== PI P-18:0_20:4 ==

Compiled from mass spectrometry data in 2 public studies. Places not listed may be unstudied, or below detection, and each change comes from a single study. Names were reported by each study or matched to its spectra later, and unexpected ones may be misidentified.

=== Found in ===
  liver (Mus musculus) [1 study]
  cerebrum (Mus musculus) [1 study]
  spinal cord (Mus musculus) [1 study]